Eif4h – Eukaryotic translation initiation factor 4H, Rattus norvegicus

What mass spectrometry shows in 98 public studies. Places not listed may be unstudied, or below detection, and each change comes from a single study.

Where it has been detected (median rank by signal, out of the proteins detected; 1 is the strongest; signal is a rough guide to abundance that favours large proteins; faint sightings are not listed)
* cerebellar white matter	#200 of 4900 (1 study)
* INS-1 cells	#240 of 5000 (1 study)
* INS-1 832/13 cells	#240 of 3200 (1 study)
* cerebellum molecular layer	#300 of 5100 (1 study)
* trigeminal ganglion	#340 of 4800 (1 study)
* PC12 cells	#310 of 3600 (3 studies, 150 to 440)
* heart primordium	#510 of 7200 (1 study)
* cultured neuronal cells	#520 of 6300 (1 study)
* cerebral cortex	#420 of 3900 (1 study)
* C6 cells	#240 of 1300 (1 study)
* cerebrospinal fluid	#230 of 990 (1 study)
* submandibular gland	#500 of 4700 (1 study)
* primitive heart tube	#630 of 7100 (1 study)
* NR8383 macrophages	#310 of 1300 (1 study)
* oligodendrocyte precursor cells	#510 of 3400 (1 study)
* RCS cells	#530 of 3400 (1 study)
* visual cortex	#400 of 1900 (1 study)
* nucleus accumbens	#760 of 5900 (2 studies, 650 to 880)
* medial prefrontal cortex	#690 of 4500 (1 study)
* cortical neurons	#620 of 3300 (2 studies, 340 to 890)
* INS-1E cells	#900 of 6300 (2 studies, 760 to 1000)
* astrocytes	#550 of 2200 (2 studies, 480 to 630)
* medial amygdala	#790 of 4500 (1 study)
* bone marrow mesenchymal stromal cells	#1100 of 7300 (1 study)
* lung	#900 of 5100 (3 studies, 690 to 1200)
* cardiac fibroblasts	#690 of 2800 (1 study)
* brain	#740 of 3200 (9 studies, middle half 640 to 900)
* ovary	#640 of 2400 (1 study)
* hippocampus	#880 of 4400 (9 studies, middle half 740 to 1100)
* spinal cord	#1000 of 5500 (4 studies, 630 to 1700)
* spleen	#710 of 2600 (1 study)
* plantaris muscle	#470 of 1100 (1 study)
* liver microtissues	#440 of 880 (1 study)
* heart ventricle	#720 of 2100 (1 study)
* neocortex	#890 of 3300 (1 study)
* spermatids	#1000 of 4200 (1 study)
* cardiomyocytes	#900 of 3000 (3 studies, 490 to 910)
* retina	#440 of 690 (1 study)
* heart	#1100 of 4100 (10 studies, middle half 860 to 1600)
* right atrium	#1300 of 5700 (1 study)
* testis	#1000 of 3000 (4 studies, 580 to 1100)
* bronchoalveolar lavage fluid	#610 of 1100 (1 study)
* left atrium	#1400 of 5600 (1 study)
* muscle	#720 of 1400 (1 study)
* spermatocytes	#1300 of 4300 (1 study)
* left ventricle	#1400 of 5400 (1 study)
* kidney	#1200 of 4000 (6 studies, 940 to 3200)
* primary hepatocytes	#930 of 2200 (1 study)
* frontal cortex	#1500 of 5800 (2 studies, 1500 to 1600)
* atrial cardiomyocytes	#1300 of 4400 (1 study)
* right ventricle	#1500 of 5300 (1 study)
* colon	#890 of 1800 (1 study)
* urine	#950 of 1900 (1 study)
* liver	#1300 of 3300 (13 studies, middle half 1000 to 1800)
* spinal dorsal horn	#950 of 1700 (1 study)
* kidney tubules	#1800 of 5900 (1 study)
* cochlea	#1200 of 2000 (1 study)
* NR8383 cells	#1600 of 3700 (2 studies, 280 to 3000)
* glomerulus	#2200 of 6200 (1 study)
* Sertoli cells	#2100 of 4400 (1 study)
* neurointermediate lobe of pituitary	#2700 of 7400 (2 studies, 2000 to 3400)
* lateral septum	#1900 of 3800 (1 study)
* skeletal muscle	#1900 of 3400 (1 study)
* heart left ventricle	#2000 of 3400 (3 studies, 770 to 2600)
* R28 cells	#2500 of 4200 (1 study)
* prostate	#2500 of 3900 (1 study)

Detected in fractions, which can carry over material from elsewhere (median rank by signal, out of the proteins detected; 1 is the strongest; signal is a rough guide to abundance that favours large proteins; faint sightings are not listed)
* INS-1E cells, cytoplasm	#370 of 6800 (1 study)
* frontal cortex, synaptosomes	#1600 of 6700 (1 study)

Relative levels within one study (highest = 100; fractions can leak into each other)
* brain 100, spleen 97, lung 77, heart 72, down to skeletal muscle 33
* testis 100, kidney 89, lung 85, skeletal muscle 42
* fractions of INS-1E cells: cytoplasm 100, whole 32, membranes 2, nucleus 1

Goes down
* MCAO with 7 days reperfusion vs sham — right cerebral cortex of adult rats — 1.5× (n=4)
* 3 days of differentiation vs undifferentiated myoblasts — membrane-enriched fraction of rat L6 myoblast cell line differentiated into myotubes — 1.3× (n=3)

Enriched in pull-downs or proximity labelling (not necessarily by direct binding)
* UV crosslinked vs non-crosslinked, phenylephrine-treated cells — RNA-interactome-capture pull-downs from cultured neonatal rat cardiomyocytes — 8.3× (n=2)

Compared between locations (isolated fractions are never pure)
* brain vs liver — Rattus norvegicus — 1.7× higher (n=3)
* cytoplasm vs total lysate — Rattus norvegicus INS-1E cells — 2.2× higher (n=3)
* membrane fraction vs total lysate — Rattus norvegicus INS-1E cells — 25× lower (n=3)
* nucleus vs total lysate — Rattus norvegicus INS-1E cells — 23× lower (n=3)
* testis vs liver, both fresh frozen — Rattus norvegicus — 1.6× higher (n=4)
* testis vs liver — Rattus norvegicus — 1.5× higher (n=3)

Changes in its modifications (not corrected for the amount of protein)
* S24 phosphorylation (Q5XI72): TPA vs untreated — differentiated rat L6 myotubes — 8.4× higher (n=3)
* S24 phosphorylation (Q5XI72): hyperosmotic stress vs untreated — differentiated rat L6 myotubes — 6.3× higher (n=3)